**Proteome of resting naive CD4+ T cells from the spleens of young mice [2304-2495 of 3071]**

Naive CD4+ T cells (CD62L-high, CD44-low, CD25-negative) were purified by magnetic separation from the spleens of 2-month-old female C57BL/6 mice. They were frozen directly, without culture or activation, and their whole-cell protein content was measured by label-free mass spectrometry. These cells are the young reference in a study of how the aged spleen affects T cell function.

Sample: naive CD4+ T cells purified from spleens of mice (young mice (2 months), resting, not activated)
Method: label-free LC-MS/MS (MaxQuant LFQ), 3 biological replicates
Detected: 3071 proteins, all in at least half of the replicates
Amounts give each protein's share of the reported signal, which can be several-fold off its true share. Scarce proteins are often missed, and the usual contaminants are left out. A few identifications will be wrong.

Cul5, Cullin-5 [Q9D5V5]: 12 ppm
Pdk3, [Pyruvate dehydrogenase (acetyl-transferring)] kinase isozyme 3, mitochondrial [Q922H2]: 12 ppm
Bms1, Bms1-type G domain-containing protein OS [Q6PGF5]: 12 ppm
Mysm1, Deubiquitinase MYSM1 [Q69Z66]: 12 ppm
Cd2, T-cell surface antigen CD2 [P08920]: 12 ppm
Atg5, Autophagy protein 5 [Q99J83]: 12 ppm
Toe1, Target of EGR1 protein 1 [Q9D2E2]: 12 ppm
Twf1, Twinfilin-1 [Q91YR1]: 12 ppm
Ncor1, Nuclear receptor corepressor 1 [Q60974]: 12 ppm
Irf3, Interferon regulatory factor 3 [P70671]: 12 ppm
Pold1, DNA polymerase delta catalytic subunit [P52431]: 12 ppm
Cpsf7, Cleavage and polyadenylation specificity factor subunit 7 [Q8BTV2]: 12 ppm
Fryl, FRY-like transcription coactivator OS [F8VQ05]: 12 ppm
Zc3h14, Zinc finger CCCH domain-containing protein 14 [Q8BJ05]: 12 ppm
Arl1, ADP-ribosylation factor-like protein 1 [P61211]: 12 ppm
Sec24b, Sec24-related gene family, member B (S. cerevisiae) OS [Q80ZX0]: 12 ppm
Ppp1r9b, Neurabin-2 [Q6R891]: 12 ppm
Rrp7a, Ribosomal RNA-processing protein 7 homolog A [Q9D1C9]: 11 ppm
Arhgap27, Rho GTPase-activating protein 27 [A2AB59]: 11 ppm
Gsk3a, Glycogen synthase kinase-3 alpha [Q2NL51]: 11 ppm
Pea15, Astrocytic phosphoprotein PEA-15 [Q62048]: 11 ppm
Chmp5, Charged multivesicular body protein 5 [Q9D7S9]: 11 ppm
Tmco1, Calcium load-activated calcium channel [Q921L3]: 11 ppm
Prkaca, cAMP-dependent protein kinase catalytic subunit alpha [P05132]: 11 ppm
Eps15, Epidermal growth factor receptor substrate 15 [P42567]: 11 ppm
Ago1, Protein argonaute-1 [Q8CJG1]: 11 ppm
Aldh16a1, Aldehyde dehydrogenase family 16 member A1 [Q571I9]: 11 ppm
Mrps34, Small ribosomal subunit protein mS34 [Q9JIK9]: 11 ppm
Morc3, MORC family CW-type zinc finger protein 3 [F7BJB9]: 11 ppm
Hspbp1, Hsp70-binding protein 1 [Q99P31]: 11 ppm
Slc4a1ap, FHA domain-containing protein OS [E9PX68]: 11 ppm
Tmem11, Transmembrane protein 11, mitochondrial [Q8BK08]: 11 ppm
Prkca, Protein kinase C alpha type [P20444]: 11 ppm
Scaf4, SR-related and CTD-associated factor 4 [Q7TSH6]: 11 ppm
Nrbp1, Nuclear receptor-binding protein [Q99J45]: 11 ppm
Mrps25, Small ribosomal subunit protein mS25 [Q9D125]: 11 ppm
Spag7, Sperm-associated antigen 7 [Q7TNE3]: 11 ppm
Nop14, Nucleolar protein 14 [Q8R3N1]: 11 ppm
Rnf40, E3 ubiquitin-protein ligase BRE1B [Q3U319]: 11 ppm
Adnp, Activity-dependent neuroprotector homeobox protein [Q9Z103]: 11 ppm
Atp5if1, ATPase inhibitor, mitochondrial [O35143]: 11 ppm
Rpf1, Ribosome production factor 1 [Q7TND5]: 11 ppm
Cars1, Cysteine--tRNA ligase, cytoplasmic [Q9ER72]: 11 ppm
Alg2, Alpha-1,3/1,6-mannosyltransferase ALG2 [Q9DBE8]: 11 ppm
Ncoa5, Nuclear receptor coactivator 5 [Q91W39]: 11 ppm
Nelfa, Negative elongation factor A [Q8BG30]: 11 ppm
Atxn10, Ataxin-10 [P28658]: 11 ppm
Diablo, Diablo IAP-binding mitochondrial protein [Q9JIQ3]: 11 ppm
Ramac, RNA guanine-N7 methyltransferase activating subunit [Q9CQY2]: 11 ppm
Utp23, rRNA-processing protein UTP23 homolog [Q9CX11]: 11 ppm
Rap2c, Ras-related protein Rap-2c [Q8BU31]: 11 ppm
Pkn1, Serine/threonine-protein kinase N1 [P70268]: 11 ppm
Vps4a, Vacuolar protein sorting-associated protein 4A [Q8VEJ9]: 11 ppm
Kat7, Histone acetyltransferase KAT7 [Q5SVQ0]: 11 ppm
Ash2l, Set1/Ash2 histone methyltransferase complex subunit ASH2 [Q91X20]: 11 ppm
Pgam5, Serine/threonine-protein phosphatase PGAM5, mitochondrial [Q8BX10]: 11 ppm
Wapl, Wings apart-like protein homolog [Q65Z40]: 11 ppm
Ccnk, Cyclin-K [O88874]: 11 ppm
Dnajc11, DnaJ homolog subfamily C member 11 [Q5U458]: 11 ppm
Icam2, Intercellular adhesion molecule 2 [P35330]: 11 ppm
Tsc22d4, TSC22 domain family protein 4 [Q9EQN3]: 11 ppm
Vat1, Synaptic vesicle membrane protein VAT-1 homolog [Q62465]: 11 ppm
Ppil2, RING-type E3 ubiquitin-protein ligase PPIL2 [Q9D787]: 11 ppm
Rhof, Rho-related GTP-binding protein RhoF [Q8BYP3]: 11 ppm
Ier3ip1, Immediate early response 3-interacting protein 1 [Q9CR20]: 11 ppm
Aspscr1, Tether containing UBX domain for GLUT4 [Q8VBT9]: 11 ppm
Wdr55, WD repeat-containing protein 55 [Q9CX97]: 11 ppm
Mak16, Protein MAK16 homolog [Q8BGS0]: 11 ppm
Klf13, Krueppel-like factor 13 [Q9JJZ6]: 11 ppm
Gnpda2, Glucosamine-6-phosphate deaminase 2 [Q9CRC9]: 11 ppm
Ints14, Integrator complex subunit 14 [Q8R3P6]: 11 ppm
Ngdn, Neuroguidin [Q9DB96]: 10 ppm
Smyd5, Protein-lysine N-trimethyltransferase SMYD5 [Q3TYX3]: 10 ppm
Pnpt1, Polyribonucleotide nucleotidyltransferase 1, mitochondrial [Q8K1R3]: 10 ppm
Tmx4, Thioredoxin-related transmembrane protein 4 [Q8C0L0]: 10 ppm
Ube2z, Ubiquitin-conjugating enzyme E2 Z [Q3UE37]: 10 ppm
Osbp, Oxysterol-binding protein 1 [Q3B7Z2]: 10 ppm
Dcaf1, DDB1- and CUL4-associated factor 1 [Q80TR8]: 10 ppm
Dstn, Destrin [Q9R0P5]: 10 ppm
Sit1, Signaling threshold-regulating transmembrane adapter 1 [Q8C503]: 10 ppm
Slc25a1, Tricarboxylate transport protein, mitochondrial [Q8JZU2]: 10 ppm
Ehd1, EH domain-containing protein 1 [Q9WVK4]: 10 ppm
Pithd1, PITH domain-containing protein 1 [Q8BWR2]: 10 ppm
Nup54, Nuclear pore complex protein Nup54 [Q8BTS4]: 10 ppm
Nr3c1, Glucocorticoid receptor [P06537]: 10 ppm
Fli1, Friend leukemia integration 1 transcription factor [P26323]: 10 ppm
Camk2g, Calcium/calmodulin-dependent protein kinase type II subunit gamma [Q923T9]: 10 ppm
Senp7, Sentrin-specific protease 7 [Q8BUH8]: 10 ppm
Pcif1, mRNA (2'-O-methyladenosine-N(6)-)-methyltransferase [P59114]: 10 ppm
Dennd4b, DENN domain-containing protein 4B [Q3U1Y4]: 10 ppm
Ifi30, Gamma-interferon-inducible lysosomal thiol reductase [Q9ESY9]: 10 ppm
Dhfr, Dihydrofolate reductase [P00375]: 10 ppm
Smad2, Mothers against decapentaplegic homolog 2 [Q62432]: 10 ppm
Lxn, Latexin [P70202]: 10 ppm
Hdgfl3, Hepatoma-derived growth factor-related protein 3 [Q9JMG7]: 10 ppm
Tmem33, Transmembrane protein 33 [Q9CR67]: 10 ppm
Phf6, PHD finger protein 6 [Q9D4J7]: 10 ppm
Bag5, BAG family molecular chaperone regulator 5 [Q8CI32]: 10 ppm
Paxbp1, PAX3- and PAX7-binding protein 1 [P58501]: 10 ppm
Mapre2, Microtubule-associated protein RP/EB family member 2 [Q8R001]: 10 ppm
Plgrkt, Plasminogen receptor (KT) [Q9D3P8]: 10 ppm
Nfu1, NFU1 iron-sulfur cluster scaffold homolog, mitochondrial [Q9QZ23]: 10 ppm
Ddx56, Probable ATP-dependent RNA helicase DDX56 [Q9D0R4]: 9.9 ppm
Pom121, Nuclear envelope pore membrane protein POM 121 [Q8K3Z9]: 9.9 ppm
Utp3, Something about silencing protein 10 [Q9JI13]: 9.9 ppm
Rcn2, Reticulocalbin-2 [Q8BP92]: 9.9 ppm
Man2a1, Alpha-mannosidase 2 [P27046]: 9.8 ppm
Aaas, Aladin [P58742]: 9.8 ppm
Dido1, Death-inducer obliterator 1 [Q8C9B9]: 9.8 ppm
Irf2bpl, Probable E3 ubiquitin-protein ligase IRF2BPL [Q8K3X4]: 9.8 ppm
Gusb, Beta-glucuronidase [P12265]: 9.8 ppm
Apoo, MICOS complex subunit Mic26 [Q9DCZ4]: 9.8 ppm
Bak1, Bcl-2 homologous antagonist/killer [O08734]: 9.8 ppm
Ctr9, RNA polymerase-associated protein CTR9 homolog [Q62018]: 9.8 ppm
Mmut, Methylmalonyl-CoA mutase, mitochondrial [P16332]: 9.7 ppm
Abcb7, Iron-sulfur clusters transporter ABCB7, mitochondrial [Q61102]: 9.7 ppm
Tbl1x, F-box-like/WD repeat-containing protein TBL1X [Q9QXE7]: 9.7 ppm
Usp10, Ubiquitin carboxyl-terminal hydrolase 10 [P52479]: 9.7 ppm
Rnaset2b, Ribonuclease T2-B [C0HKG6]: 9.7 ppm
Mettl16, RNA N(6)-adenosine-methyltransferase METTL16 [Q9CQG2]: 9.7 ppm
Mccc1, Methylcrotonoyl-CoA carboxylase subunit alpha, mitochondrial [Q99MR8]: 9.6 ppm
Rraga, Ras-related GTP-binding protein A [Q80X95]: 9.6 ppm
Eif2b3, Eukaryotic translation initiation factor 2B, subunit 3 OS [B1AUN2]: 9.6 ppm
Jagn1, Protein jagunal homolog 1 [Q5XKN4]: 9.6 ppm
Qki, KH domain-containing RNA-binding protein QKI [Q9QYS9]: 9.6 ppm
Ptcd3, Small ribosomal subunit protein mS39 [Q14C51]: 9.5 ppm
Fam3c, Protein FAM3C [Q91VU0]: 9.5 ppm
Derl1, Derlin-1 [Q99J56]: 9.5 ppm
Rnf2, E3 ubiquitin-protein ligase RING2 [Q9CQJ4]: 9.5 ppm
Lin7c, Protein lin-7 homolog C [O88952]: 9.5 ppm
Hibadh, 3-hydroxyisobutyrate dehydrogenase, mitochondrial [Q99L13]: 9.4 ppm
Usp4, Ubiquitin carboxyl-terminal hydrolase 4 [P35123]: 9.4 ppm
Atad2, ATPase family AAA domain-containing protein 2 [Q8CDM1]: 9.4 ppm
Fnta, Protein farnesyltransferase/geranylgeranyltransferase type-1 subunit alpha [Q61239]: 9.4 ppm
Serpinb6, Serpin B6 [Q60854]: 9.4 ppm
Anxa4, Annexin A4 [P97429]: 9.4 ppm
Fkbp15, FK506-binding protein 15 [Q6P9Q6]: 9.4 ppm
Btf3l4, Transcription factor BTF3 homolog 4 [Q9CQH7]: 9.4 ppm
Ddx10, Probable ATP-dependent RNA helicase DDX10 [Q80Y44]: 9.3 ppm
Steep1, STING ER exit protein [Q8VDP2]: 9.3 ppm
Ndufs4, NADH dehydrogenase [ubiquinone] iron-sulfur protein 4, mitochondrial [Q9CXZ1]: 9.2 ppm
Clic4, Chloride intracellular channel protein 4 [Q9QYB1]: 9.2 ppm
Sh3glb1, Endophilin-B1 [Q9JK48]: 9.2 ppm
Mdn1, Midasin OS [A2ANY6]: 9.2 ppm
Wdr4, tRNA (guanine-N(7)-)-methyltransferase non-catalytic subunit WDR4 [Q9EP82]: 9.1 ppm
Rwdd1, RWD domain-containing protein 1 [Q9CQK7]: 9.1 ppm
Lat, Linker for activation of T-cells family member 1 [O54957]: 9.1 ppm
Plekha2, Pleckstrin homology domain-containing family A member 2 [Q9ERS5]: 9.1 ppm
Enoph1, Enolase-phosphatase E1 [Q8BGB7]: 9.1 ppm
Sh3glb2, Endophilin-B2 [Q8R3V5]: 9.1 ppm
Zfr, Zinc finger RNA-binding protein [O88532]: 9.1 ppm
Rfx1, MHC class II regulatory factor RFX1 [P48377]: 9.1 ppm
Oard1, ADP-ribose glycohydrolase OARD1 [Q8R5F3]: 9 ppm
Wdr26, WD repeat-containing protein 26 [Q8C6G8]: 9 ppm
Cept1, Choline/ethanolaminephosphotransferase 1 [Q8BGS7]: 9 ppm
Tamm41, Phosphatidate cytidylyltransferase, mitochondrial [Q3TUH1]: 9 ppm
IntS13, Integrator complex subunit 13 [Q8QZV7]: 9 ppm
Msi2, RNA-binding protein Musashi homolog 2 [Q920Q6]: 9 ppm
Isg20l2, Interferon-stimulated 20 kDa exonuclease-like 2 [Q3U1G5]: 9 ppm
Bola1, BolA-like protein 1 [Q9D8S9]: 9 ppm
Grap, GRB2-related adapter protein [Q9CX99]: 9 ppm
Fubp3, Far upstream element (FUSE)-binding protein 3 OS [Q3TIX6]: 9 ppm
Scamp2, Secretory carrier-associated membrane protein 2 [Q9ERN0]: 8.9 ppm
Elp2, Elongator complex protein 2 [Q91WG4]: 8.9 ppm
Mtnd1, NADH-ubiquinone oxidoreductase chain 1 [P03888]: 8.9 ppm
Ddx54, ATP-dependent RNA helicase DDX54 [Q8K4L0]: 8.9 ppm
Ddx41, Probable ATP-dependent RNA helicase DDX41 [Q91VN6]: 8.9 ppm
Rfc2, Replication factor C subunit 2 [Q9WUK4]: 8.8 ppm
Dctn4, Dynactin subunit 4 [Q8CBY8]: 8.8 ppm
Utp11, Probable U3 small nucleolar RNA-associated protein 11 [Q9CZJ1]: 8.8 ppm
Gsk3b, Glycogen synthase kinase-3 beta [Q9WV60]: 8.8 ppm
Tgfbi, Transforming growth factor-beta-induced protein ig-h3 [P82198]: 8.8 ppm
Grwd1, Glutamate-rich WD repeat-containing protein 1 [Q810D6]: 8.8 ppm
Prrc2a, Protein PRRC2A [Q7TSC1]: 8.7 ppm
Actbl2, Beta-actin-like protein 2 [Q8BFZ3]: 8.7 ppm
Ints7, Integrator complex subunit 7 [Q7TQK1]: 8.7 ppm
Sgsh, Heparan N-sulfatase OS [Q9EQ08]: 8.7 ppm
Gpkow, G-patch domain and KOW motifs-containing protein [Q56A08]: 8.7 ppm
Tle3, Transducin-like enhancer protein 3 [Q08122]: 8.7 ppm
Ints1, Integrator complex subunit 1 [Q6P4S8]: 8.6 ppm
Ppbp, SCY domain-containing protein OS [Q9EQI5]: 8.6 ppm
Polr1b, DNA-directed RNA polymerase I subunit RPA2 [P70700]: 8.6 ppm
Acy1, Aminoacylase-1 [Q99JW2]: 8.6 ppm
Mrps9, Small ribosomal subunit protein uS9m [Q9D7N3]: 8.6 ppm
Atp6v1c1, V-type proton ATPase subunit C 1 [Q9Z1G3]: 8.6 ppm
Iws1, Protein IWS1 homolog [Q8C1D8]: 8.6 ppm
Arhgap17, Rho GTPase-activating protein 17 [Q3UIA2]: 8.5 ppm
Med11, Mediator of RNA polymerase II transcription subunit 11 [Q9D8C6]: 8.5 ppm
Pts, 6-pyruvoyl tetrahydrobiopterin synthase [Q9R1Z7]: 8.5 ppm
Spryd4, SPRY domain-containing protein 4 [Q91WK1]: 8.5 ppm
Ccm2, Cerebral cavernous malformations protein 2 homolog [Q8K2Y9]: 8.5 ppm
Cfap20, Cilia- and flagella-associated protein 20 [Q8BTU1]: 8.4 ppm